== clip1.L (CAP-Gly domain-containing linker protein 1 isoform X1) in Xenopus laevis ==

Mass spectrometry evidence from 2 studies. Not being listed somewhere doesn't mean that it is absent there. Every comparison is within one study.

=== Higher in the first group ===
Xenopus laevis A6-MCI kidney epithelial cells (inducible Multicilin) | dexamethasone (48 h) vs not induced | 1.6-fold (n=3)
Xenopus laevis A6-MCI kidney epithelial cells (inducible Multicilin) | dexamethasone (72 h) vs not induced | 1.9-fold (n=3)

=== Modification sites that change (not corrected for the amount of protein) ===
S346 phosphorylation (A0A8J1L1Z5): progesterone-matured Xenopus laevis oocytes injected with HA-TRIM21 mRNA | Gwl depletion vs control antibody, 4 h after germinal vesicle breakdown | 2.8-fold higher (n=5)